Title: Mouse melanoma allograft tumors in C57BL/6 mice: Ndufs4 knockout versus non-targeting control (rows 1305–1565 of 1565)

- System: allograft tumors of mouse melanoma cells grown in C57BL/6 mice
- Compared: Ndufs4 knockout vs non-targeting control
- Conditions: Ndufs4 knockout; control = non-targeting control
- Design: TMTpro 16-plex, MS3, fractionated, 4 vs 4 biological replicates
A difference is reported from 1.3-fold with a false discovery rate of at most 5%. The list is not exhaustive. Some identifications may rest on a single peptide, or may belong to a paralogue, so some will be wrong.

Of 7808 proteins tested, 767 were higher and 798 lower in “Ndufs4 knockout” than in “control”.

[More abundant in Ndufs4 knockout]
- Cdc37 (Hsp90 co-chaperone Cdc37) [Q61081]  1.3-fold, q=0.0007
- Anln (Anillin) [Q8K298]  1.3-fold, q=0.002
- Mcu (Calcium uniporter protein, mitochondrial) [Q3UMR5]  1.3-fold, q=0.003
- Ercc3 (General transcription and DNA repair factor IIH helicase/translocase subunit XPB) [P49135]  1.3-fold, q=0.0009
- Magi1 (Membrane-associated guanylate kinase, WW and PDZ domain-containing protein 1) [Q6RHR9]  1.3-fold, q=0.02
- Nadsyn1 (Glutamine-dependent NAD(+) synthetase) [Q711T7]  1.3-fold, q=0.002
- Tcof1 (Treacle protein) [O08784]  1.3-fold, q=0.0004
- Ppp1r12b (Protein phosphatase 1 regulatory subunit 12B) [Q8BG95]  1.3-fold, q=0.05
- Casp3 (Caspase-3) [P70677]  1.3-fold, q=0.002
- Fancl (E3 ubiquitin-protein ligase FANCL) [Q9CR14]  1.3-fold, q=0.01
- Cnp (2',3'-cyclic-nucleotide 3'-phosphodiesterase) [P16330]  1.3-fold, q=0.02
- Coro2b (Coronin-2B) [Q8BH44]  1.3-fold, q=0.002
- Gtf2h1 (General transcription factor IIH subunit 1) [Q9DBA9]  1.3-fold, q=0.003
- S100a4 (Protein S100-A4) [P07091]  1.3-fold, q=0.03
- Cenpq (Centromere protein Q) [Q9CPQ5]  1.3-fold, q=0.002
- Taf6 (Transcription initiation factor TFIID subunit 6) [Q62311]  1.3-fold, q=0.004
- Akap13 (A-kinase anchor protein 13) [E9Q394]  1.3-fold, q=0.004
- Gale (UDP-glucose 4-epimerase) [Q8R059]  1.3-fold, q=0.004
- Mta2 (Metastasis-associated protein MTA2) [Q9R190]  1.3-fold, q=0.0007
- Mettl18 (Histidine protein methyltransferase 1 homolog) [Q9CZ09]  1.3-fold, q=0.002
- L3hypdh (Trans-L-3-hydroxyproline dehydratase) [Q9CXA2]  1.3-fold, q=0.0005
- Paip1 (Polyadenylate-binding protein-interacting protein 1) [Q8VE62]  1.3-fold, q=0.002
- Cwf19l2 (CWF19-like protein 2) [Q8BG79]  1.3-fold, q=0.001
- Faap100 (Fanconi anemia core complex-associated protein 100) [A2ACJ2]  1.3-fold, q=0.003
- Atg4a (Cysteine protease ATG4A) [Q8C9S8]  1.3-fold, q=0.03
- Acadvl (Very long-chain specific acyl-CoA dehydrogenase, mitochondrial) [P50544]  1.3-fold, q=0.008
- Ttc4 (Tetratricopeptide repeat protein 4) [Q8R3H9]  1.3-fold, q=0.009
- Rps27a (Ubiquitin-ribosomal protein eS31 fusion protein) [P62983]  1.3-fold, q=0.006
- Fgf1 (Fibroblast growth factor 1) [P61148]  1.3-fold, q=0.02
- Cenpp (Centromere protein P) [Q9CZ92]  1.3-fold, q=0.008
- Stam (Signal transducing adapter molecule 1) [P70297]  1.3-fold, q=0.005
- Vcp (Transitional endoplasmic reticulum ATPase) [Q01853]  1.3-fold, q=0.001
- Nol6 (Nucleolar protein 6) [Q8R5K4]  1.3-fold, q=0.0004
- Usp36 (Ubiquitin carboxyl-terminal hydrolase 36) [B1AQJ2]  1.3-fold, q=0.004
- Ap1m1 (AP-1 complex subunit mu-1) [P35585]  1.3-fold, q=0.007
- Rbm28 (RNA-binding protein 28) [Q8CGC6]  1.3-fold, q=0.002
- Eif1ax (Eukaryotic translation initiation factor 1A, X-chromosomal) [Q8BMJ3]  1.3-fold, q=0.002
- Foxred1 (FAD-dependent oxidoreductase domain-containing protein 1) [Q3TQB2]  1.3-fold, q=0.01
- Ahcyl2 (Putative adenosylhomocysteinase 3) [Q68FL4]  1.3-fold, q=0.008
- Vps13c (Intermembrane lipid transfer protein VPS13C) [Q8BX70]  1.3-fold, q=0.002
- Fastkd2 (FAST kinase domain-containing protein 2, mitochondrial) [Q922E6]  1.3-fold, q=0.002
- Wdr89 (WD repeat-containing protein 89) [Q9D0R9]  1.3-fold, q=0.003
- Dpf2 (Zinc finger protein ubi-d4) [Q61103]  1.3-fold, q=0.005
- Cdc23 (Cell division cycle protein 23 homolog) [Q8BGZ4]  1.3-fold, q=0.002
- Ankrd28 (Serine/threonine-protein phosphatase 6 regulatory ankyrin repeat subunit A) [Q505D1]  1.3-fold, q=0.004
- Trim41 (E3 ubiquitin-protein ligase TRIM41) [Q5NCC3]  1.3-fold, q=0.001
- Ipo7 (Importin-7) [Q9EPL8]  1.3-fold, q=0.006
- Polrmt (DNA-directed RNA polymerase, mitochondrial) [Q8BKF1]  1.3-fold, q=0.0001
- Rgs3 (Regulator of G-protein signaling 3) [Q9DC04]  1.3-fold, q=0.006
- CQ059  1.3-fold, q=0.01
- Btaf1  1.3-fold, q=0.0003
- Rtn4 (Reticulon-4) [Q99P72]  1.3-fold, q=0.002
- Sfxn2 (Sideroflexin-2) [Q925N2]  1.3-fold, q=0.003
- Phgdh (D-3-phosphoglycerate dehydrogenase) [Q61753]  1.3-fold, q=0.002
- Adk (Adenosine kinase) [P55264]  1.3-fold, q=0.006
- Pgp (Glycerol-3-phosphate phosphatase) [Q8CHP8]  1.3-fold, q=0.02
- Strn (Striatin) [O55106]  1.3-fold, q=0.006
- Chn2 (Beta-chimaerin) [Q80XD1]  1.3-fold, q=0.03
- Pik3cb (Phosphatidylinositol 4,5-bisphosphate 3-kinase catalytic subunit beta isoform) [Q8BTI9]  1.3-fold, q=0.004
- Lrch1 (Leucine-rich repeat and calponin homology domain-containing protein 1) [P62046]  1.3-fold, q=0.001
- Pacs1 (Phosphofurin acidic cluster sorting protein 1) [Q8K212]  1.3-fold, q=0.0009
- Ddx42 (ATP-dependent RNA helicase DDX42) [Q810A7]  1.3-fold, q=0.006
- Samd1 (Sterile alpha motif domain-containing protein 1) [D3YXK1]  1.3-fold, q=0.01
- Rpl36a (Large ribosomal subunit protein eL42) [P83882]  1.3-fold, q=0.002
- Taf15  1.3-fold, q=0.02
- Mob4 (MOB-like protein phocein) [Q6PEB6]  1.3-fold, q=0.03
- Rnh1 (Ribonuclease inhibitor) [Q91VI7]  1.3-fold, q=0.04
- Rps12 (Small ribosomal subunit protein eS12) [P63323]  1.3-fold, q=0.04
- Rabggta (Geranylgeranyl transferase type-2 subunit alpha) [Q9JHK4]  1.3-fold, q=0.003
- Rpl27a (Large ribosomal subunit protein uL15) [P14115]  1.3-fold, q=0.003
- Fancm (Fanconi anemia group M protein homolog) [Q8BGE5]  1.3-fold, q=0.04
- Commd9 (COMM domain-containing protein 9) [Q8K2Q0]  1.3-fold, q=0.002
- Pank2 (Pantothenate kinase 2, mitochondrial) [Q7M753]  1.3-fold, q=0.008
- Wdr83 (WD repeat domain-containing protein 83) [Q9DAJ4]  1.3-fold, q=0.005
- Msl3 (MSL complex subunit 3) [Q9WVG9]  1.3-fold, q=0.002
- Katnal1 (Katanin p60 ATPase-containing subunit A-like 1) [Q8K0T4]  1.3-fold, q=0.001
- Gon4l (GON-4-like protein) [Q9DB00]  1.3-fold, q=0.01
- Gemin5 (Gem-associated protein 5) [Q8BX17]  1.3-fold, q=0.0003
- Dus1l (tRNA-dihydrouridine(16/17) synthase [NAD(P)(+)]-like) [Q8C2P3]  1.3-fold, q=0.01
- Oxct1 (Succinyl-CoA:3-ketoacid coenzyme A transferase 1, mitochondrial) [Q9D0K2]  1.3-fold, q=0.003
- Skiv2l  1.3-fold, q=0.0005
- Ggct (Gamma-glutamylcyclotransferase) [Q9D7X8]  1.3-fold, q=0.0009
- Cars  1.3-fold, q=0.006
- Wdr43 (WD repeat-containing protein 43) [Q6ZQL4]  1.3-fold, q=0.0005
- Dhtkd1 (2-oxoadipate dehydrogenase complex component E1) [A2ATU0]  1.3-fold, q=0.03
- Qrsl1 (Glutamyl-tRNA(Gln) amidotransferase subunit A, mitochondrial) [Q9CZN8]  1.3-fold, q=0.0004
- Fnbp1l (Formin-binding protein 1-like) [Q8K012]  1.3-fold, q=0.001
- Wdr12 (Ribosome biogenesis protein WDR12) [Q9JJA4]  1.3-fold, q=0.01
- Gbe1 (1,4-alpha-glucan-branching enzyme) [Q9D6Y9]  1.3-fold, q=0.04
- Ints4 (Integrator complex subunit 4) [Q8CIM8]  1.3-fold, q=0.0006
- Loh12cr1  1.3-fold, q=0.002
- Cecr5  1.3-fold, q=0.003
- Cebpz (CCAAT/enhancer-binding protein zeta) [P53569]  1.3-fold, q=0.0006
- Ubr1 (E3 ubiquitin-protein ligase UBR1) [O70481]  1.3-fold, q=0.002
- Neurl4 (Neuralized-like protein 4) [Q5NCX5]  1.3-fold, q=0.005
- Mtg1 (Mitochondrial ribosome-associated GTPase 1) [Q8R2R6]  1.3-fold, q=0.003
- Hars  1.3-fold, q=0.0006
- Ppm1l (Protein phosphatase 1L) [Q8BHN0]  1.3-fold, q=0.007
- Nop56 (Nucleolar protein 56) [Q9D6Z1]  1.3-fold, q=0.001
- Mms19 (MMS19 nucleotide excision repair protein homolog) [Q9D071]  1.3-fold, q=0.001
- Exd2 (Exonuclease 3'-5' domain-containing protein 2) [Q8VEG4]  1.3-fold, q=0.003
- Tha1  1.3-fold, q=0.002
- Foxo1 (Forkhead box protein O1) [Q9R1E0]  1.3-fold, q=0.03
- Pafah2 (Platelet-activating factor acetylhydrolase 2, cytoplasmic) [Q8VDG7]  1.3-fold, q=0.003
- Aurkb (Aurora kinase B) [O70126]  1.3-fold, q=0.0003
- Scpep1 (Retinoid-inducible serine carboxypeptidase) [Q920A5]  1.3-fold, q=0.009
- Huwe1 (E3 ubiquitin-protein ligase HUWE1) [Q7TMY8]  1.3-fold, q=0.0002
- Rrnad1  1.3-fold, q=0.002
- Pigx (GPI alpha-1,4-mannosyltransferase I, stabilizing subunit) [Q99LV7]  1.3-fold, q=0.04
- Etf1 (Eukaryotic peptide chain release factor subunit 1) [Q8BWY3]  1.3-fold, q=0.002
- Kifc1 (Kinesin-like protein KIFC1) [Q9QWT9]  1.3-fold, q=0.0005
- Senp8 (Sentrin-specific protease 8) [Q9D2Z4]  1.3-fold, q=0.003
- Lancl2 (LanC-like protein 2) [Q9JJK2]  1.3-fold, q=0.008
- Runx1 (Runt-related transcription factor 1) [Q03347]  1.3-fold, q=0.02
- Elovl5 (Very long chain fatty acid elongase 5) [Q8BHI7]  1.3-fold, q=0.04

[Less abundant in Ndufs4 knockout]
- Cul4b (Cullin-4B) [A2A432]  1.4-fold, q=0.0001
- Abcf3 (ATP-binding cassette sub-family F member 3) [Q8K268]  1.4-fold, q=0.001
- Wwc2 (Protein WWC2) [Q6NXJ0]  1.4-fold, q=0.0004
- Zcchc2 (Zinc finger CCHC domain-containing protein 2) [Q69ZB8]  1.4-fold, q=0.003
- Creld2 (Protein disulfide isomerase Creld2) [Q9CYA0]  1.4-fold, q=0.02
- Pdk1 ([Pyruvate dehydrogenase (acetyl-transferring)] kinase isozyme 1, mitochondrial) [Q8BFP9]  1.4-fold, q=0.005
- Notch2 (Neurogenic locus notch homolog protein 2) [O35516]  1.4-fold, q=0.02
- Nek7 (Serine/threonine-protein kinase Nek7) [Q9ES74]  1.4-fold, q=0.0009
- Cdk16 (Cyclin-dependent kinase 16) [Q04735]  1.4-fold, q=0.002
- Spns1 (Protein spinster homolog 1) [Q8R0G7]  1.4-fold, q=0.005
- Mfsd8 (Major facilitator superfamily domain-containing protein 8) [Q8BH31]  1.4-fold, q=0.02
- Tanc1 (Protein TANC1) [Q0VGY8]  1.4-fold, q=0.0002
- Uggt2  1.4-fold, q=0.001
- Fndc3c1 (Fibronectin type III domain containing protein 3C1) [Q6DFV6]  1.3-fold, q=0.001
- Rarres2 (Retinoic acid receptor responder protein 2) [Q9DD06]  1.3-fold, q=0.03
- St3gal5 (Lactosylceramide alpha-2,3-sialyltransferase) [O88829]  1.3-fold, q=0.003
- Specc1l (Cytospin-A) [Q2KN98]  1.3-fold, q=0.004
- Narfl  1.3-fold, q=0.03
- Usp9x (Ubiquitin carboxyl-terminal hydrolase 9X) [P70398]  1.3-fold, q=0.0001
- Spred1 (Sprouty-related, EVH1 domain-containing protein 1) [Q924S8]  1.3-fold, q=0.02
- Tnrc18 (Trinucleotide repeat-containing gene 18 protein) [Q80WC3]  1.3-fold, q=0.01
- Arsb (Arylsulfatase B) [P50429]  1.3-fold, q=0.002
- Fabp4 (Fatty acid-binding protein, adipocyte) [P04117]  1.3-fold, q=0.01
- Cops5 (COP9 signalosome complex subunit 5) [O35864]  1.3-fold, q=0.0002
- Als2 (Alsin) [Q920R0]  1.3-fold, q=0.005
- Brap (BRCA1-associated protein) [Q99MP8]  1.3-fold, q=0.001
- Tor1aip1 (Torsin-1A-interacting protein 1) [Q921T2]  1.3-fold, q=0.0005
- Zmynd11 (Zinc finger MYND domain-containing protein 11) [Q8R5C8]  1.3-fold, q=0.0007
- Chmp1a (Charged multivesicular body protein 1a) [Q921W0]  1.3-fold, q=0.001
- Ptk2 (Focal adhesion kinase 1) [P34152]  1.3-fold, q=0.001
- Ccdc92 (Coiled-coil domain-containing protein 92) [Q8VDN4]  1.3-fold, q=0.05
- Dst (Dystonin) [Q91ZU6]  1.3-fold, q=0.008
- Stau2 (Double-stranded RNA-binding protein Staufen homolog 2) [Q8CJ67]  1.3-fold, q=0.006
- Aida (Axin interactor, dorsalization-associated protein) [Q8C4Q6]  1.3-fold, q=0.002
- Ppt2 (Lysosomal thioesterase PPT2) [O35448]  1.3-fold, q=0.008
- Txndc11 (Thioredoxin domain-containing protein 11) [Q8K2W3]  1.3-fold, q=0.001
- Pkn2 (Serine/threonine-protein kinase N2) [Q8BWW9]  1.3-fold, q=0.0006
- Lrp1 (Prolow-density lipoprotein receptor-related protein 1) [Q91ZX7]  1.3-fold, q=0.01
- Dera (Deoxyribose-phosphate aldolase) [Q91YP3]  1.3-fold, q=0.0004
- Rheb (GTP-binding protein Rheb) [Q921J2]  1.3-fold, q=0.0003
- Eml3 (Echinoderm microtubule-associated protein-like 3) [Q8VC03]  1.3-fold, q=0.0009
- Poglut1 (Protein O-glucosyltransferase 1) [Q8BYB9]  1.3-fold, q=0.001
- Agpat3 (1-acyl-sn-glycerol-3-phosphate acyltransferase gamma) [Q9D517]  1.3-fold, q=0.003
- Dusp22 (Dual specificity protein phosphatase 22) [Q99N11]  1.3-fold, q=0.01
- Wbp2 (WW domain-binding protein 2) [P97765]  1.3-fold, q=0.001
- Mfge8 (Lactadherin) [P21956]  1.3-fold, q=0.007
- Ddx11 (ATP-dependent DNA helicase DDX11) [Q6AXC6]  1.3-fold, q=0.04
- Gstz1 (Maleylacetoacetate isomerase) [Q9WVL0]  1.3-fold, q=0.01
- Mob3a (MOB kinase activator 3A) [Q8BSU7]  1.3-fold, q=0.01
- Bzw1 (eIF5-mimic protein 2) [Q9CQC6]  1.3-fold, q=0.0003
- Gm9923  1.3-fold, q=0.02
- Crtap (Cartilage-associated protein) [Q9CYD3]  1.3-fold, q=0.02
- Arpc5l (Actin-related protein 2/3 complex subunit 5-like protein) [Q9D898]  1.3-fold, q=0.01
- Btrc (F-box/WD repeat-containing protein 1A) [Q3ULA2]  1.3-fold, q=0.0005
- Cenpv (Centromere protein V) [Q9CXS4]  1.3-fold, q=0.04
- Bcorl1 (BCL-6 corepressor-like protein 1) [A2AQH4]  1.3-fold, q=0.009
- Larp4 (La-related protein 4) [Q8BWW4]  1.3-fold, q=0.0003
- Tmed5 (Transmembrane emp24 domain-containing protein 5) [Q9CXE7]  1.3-fold, q=0.002
- Igf2bp3 (Insulin-like growth factor 2 mRNA-binding protein 3) [Q9CPN8]  1.3-fold, q=0.008
- Slc25a40 (Mitochondrial glutathione transporter SLC25A40) [Q8BGP6]  1.3-fold, q=0.005
- Grsf1 (G-rich sequence factor 1) [Q8C5Q4]  1.3-fold, q=0.002
- Erlec1 (Endoplasmic reticulum lectin 1) [Q8VEH8]  1.3-fold, q=0.02
- Me1 (NADP-dependent malic enzyme) [P06801]  1.3-fold, q=0.007
- Slc25a25 (Mitochondrial adenyl nucleotide antiporter SLC25A25) [A2ASZ8]  1.3-fold, q=0.01
- Ndst1 (Bifunctional heparan sulfate N-deacetylase/N-sulfotransferase 1) [Q3UHN9]  1.3-fold, q=0.0002
- Pls3 (Plastin-3) [Q99K51]  1.3-fold, q=0.008
- Trappc10 (Trafficking protein particle complex subunit 10) [Q3TLI0]  1.3-fold, q=0.0009
- Xxylt1 (Xyloside xylosyltransferase 1) [Q3U4G3]  1.3-fold, q=0.002
- Slc25a5 (ADP/ATP translocase 2) [P51881]  1.3-fold, q=0.002
- Vps41 (Vacuolar protein sorting-associated protein 41 homolog) [Q5KU39]  1.3-fold, q=0.001
- Ift81 (Intraflagellar transport protein 81 homolog) [O35594]  1.3-fold, q=0.005
- Plec (Plectin) [Q9QXS1]  1.3-fold, q=0.007
- Rpl10a (Large ribosomal subunit protein uL1) [P53026]  1.3-fold, q=0.02
- Pdia5 (Protein disulfide-isomerase A5) [Q921X9]  1.3-fold, q=0.001
- Tex264 (Testis-expressed protein 264 homolog) [E9Q137]  1.3-fold, q=0.001
- Vma21 (Vacuolar ATPase assembly integral membrane protein Vma21) [Q78T54]  1.3-fold, q=0.01
- Rangap1 (Ran GTPase-activating protein 1) [P46061]  1.3-fold, q=0.0009
- Sipa1l3 (Signal-induced proliferation-associated 1-like protein 3) [G3X9J0]  1.3-fold, q=0.001
- Fam120b (Constitutive coactivator of peroxisome proliferator-activated receptor gamma) [Q6RI63]  1.3-fold, q=0.009
- Cdk13 (Cyclin-dependent kinase 13) [Q69ZA1]  1.3-fold, q=0.0009
- Rbm10  1.3-fold, q=0.001
- Mcts1 (Malignant T-cell-amplified sequence 1) [Q9DB27]  1.3-fold, q=0.001
- Tmem126a (Transmembrane protein 126A) [Q9D8Y1]  1.3-fold, q=0.002
- Aamp  1.3-fold, q=0.006
- Ppp6r2 (Serine/threonine-protein phosphatase 6 regulatory subunit 2) [Q8R3Q2]  1.3-fold, q=0.001
- Agl  1.3-fold, q=0.04
- Gpr108 (Protein GPR108) [Q91WD0]  1.3-fold, q=0.001
- Hspa2 (Heat shock-related 70 kDa protein 2) [P17156]  1.3-fold, q=0.001
- Pgap3 (GPI-specific phospholipase A2-like PGAP3) [A2A559]  1.3-fold, q=0.01
- Unc5c (Netrin receptor UNC5C) [O08747]  1.3-fold, q=0.01
- Smpdl3a (Cyclic GMP-AMP phosphodiesterase SMPDL3A) [P70158]  1.3-fold, q=0.01
- Pole2 (DNA polymerase epsilon subunit 2) [O54956]  1.3-fold, q=0.004
- Dnajb14 (DnaJ homolog subfamily B member 14) [Q149L6]  1.3-fold, q=0.007
- Wdr44 (WD repeat-containing protein 44) [Q6NVE8]  1.3-fold, q=0.005
- Acvrl1 (Activin receptor type-1-like) [Q61288]  1.3-fold, q=0.01
- Lmbr1l (Protein LMBR1L) [Q9D1E5]  1.3-fold, q=0.02
- Desi2 (Deubiquitinase DESI2) [Q9D291]  1.3-fold, q=0.03
- Ptdss2 (Phosphatidylserine synthase 2) [Q9Z1X2]  1.3-fold, q=0.01
- Rilpl1 (RILP-like protein 1) [Q9JJC6]  1.3-fold, q=0.04
- Stub1 (E3 ubiquitin-protein ligase CHIP) [Q9WUD1]  1.3-fold, q=0.04
- Hpd (4-hydroxyphenylpyruvate dioxygenase) [P49429]  1.3-fold, q=0.01
- Ndufa13 (NADH dehydrogenase [ubiquinone] 1 alpha subcomplex subunit 13) [Q9ERS2]  1.3-fold, q=0.02
- Sgpl1 (Sphingosine-1-phosphate lyase 1) [Q8R0X7]  1.3-fold, q=0.005
- Iqce (IQ domain-containing protein E) [Q6PCQ0]  1.3-fold, q=0.0008
- Ap1g2 (AP-1 complex subunit gamma-like 2) [O88512]  1.3-fold, q=0.001
- Mmab (Corrinoid adenosyltransferase MMAB) [Q9D273]  1.3-fold, q=0.0009
- Fhl2 (Four and a half LIM domains protein 2) [O70433]  1.3-fold, q=0.05
- Bloc1s5 (Biogenesis of lysosome-related organelles complex 1 subunit 5) [Q8R015]  1.3-fold, q=0.02
- Lrrc8d (Volume-regulated anion channel subunit LRRC8D) [Q8BGR2]  1.3-fold, q=0.01
- Csnk1e (Casein kinase I isoform epsilon) [Q9JMK2]  1.3-fold, q=0.004
- Cst3 (Cystatin-C) [P21460]  1.3-fold, q=0.007
- Ankrd44 (Serine/threonine-protein phosphatase 6 regulatory ankyrin repeat subunit B) [B2RXR6]  1.3-fold, q=0.008
- Nmral1 (NmrA-like family domain-containing protein 1) [Q8K2T1]  1.3-fold, q=0.005
- Itfg1 (T-cell immunomodulatory protein) [Q99KW9]  1.3-fold, q=0.004
- Atp2b4 (Plasma membrane calcium-transporting ATPase 4) [Q6Q477]  1.3-fold, q=0.02
- Ahsa1 (Activator of 90 kDa heat shock protein ATPase homolog 1) [Q8BK64]  1.3-fold, q=0.01
- Plau (Urokinase-type plasminogen activator) [P06869]  1.3-fold, q=0.03
- Ece2 (Endothelin-converting enzyme 2) [B2RQR8]  1.3-fold, q=0.02
- Cisd1 (CDGSH iron-sulfur domain-containing protein 1) [Q91WS0]  1.3-fold, q=0.02
- Tbcel (Tubulin-specific chaperone cofactor E-like protein) [Q8C5W3]  1.3-fold, q=0.002
- Ppp1r35 (Protein phosphatase 1 regulatory subunit 35) [Q9D8C8]  1.3-fold, q=0.02
- Stau1 (Double-stranded RNA-binding protein Staufen homolog 1) [Q9Z108]  1.3-fold, q=0.002
- Abhd5 (1-acylglycerol-3-phosphate O-acyltransferase ABHD5) [Q9DBL9]  1.3-fold, q=0.02
- Lgals9 (Galectin-9) [O08573]  1.3-fold, q=0.002
- Ncstn (Nicastrin) [P57716]  1.3-fold, q=0.001
- Ankrd52 (Serine/threonine-protein phosphatase 6 regulatory ankyrin repeat subunit C) [Q8BTI7]  1.3-fold, q=0.02
- Cd82 (CD82 antigen) [P40237]  1.3-fold, q=0.02
- Mfsd5 (Molybdate-anion transporter) [Q921Y4]  1.3-fold, q=0.002
- Mcm4 (DNA replication licensing factor MCM4) [P49717]  1.3-fold, q=0.0007
- Cask (Peripheral plasma membrane protein CASK) [O70589]  1.3-fold, q=0.0008
- Gpr107 (Protein GPR107) [Q8BUV8]  1.3-fold, q=0.002
- Tnip1 (TNFAIP3-interacting protein 1) [Q9WUU8]  1.3-fold, q=0.05
- Atg9a (Autophagy-related protein 9A) [Q68FE2]  1.3-fold, q=0.02
- Saal1 (Protein SAAL1) [Q9D2C2]  1.3-fold, q=0.004
- Atp6v1g1 (V-type proton ATPase subunit G 1) [Q9CR51]  1.3-fold, q=0.02
- Dnajc10 (DnaJ homolog subfamily C member 10) [Q9DC23]  1.3-fold, q=0.002
- Lbr (Delta(14)-sterol reductase LBR) [Q3U9G9]  1.3-fold, q=0.0005
- Vapb (Vesicle-associated membrane protein-associated protein B) [Q9QY76]  1.3-fold, q=0.005
- Crebbp (Histone lysine acetyltransferase CREBBP) [P45481]  1.3-fold, q=0.003
- Cdc25b (M-phase inducer phosphatase 2) [P30306]  1.3-fold, q=0.01
- Lemd2 (LEM domain-containing protein 2) [Q6DVA0]  1.3-fold, q=0.007
- Chpf (Chondroitin sulfate synthase 2) [Q6IQX7]  1.3-fold, q=0.01
- Esyt2 (Extended synaptotagmin-2) [Q3TZZ7]  1.3-fold, q=0.001
- Ankrd50  1.3-fold, q=0.005
- Sfr1 (Swi5-dependent recombination DNA repair protein 1 homolog) [Q8BP27]  1.3-fold, q=0.05
- Vti1b (Vesicle transport through interaction with t-SNAREs homolog 1B) [O88384]  1.3-fold, q=0.002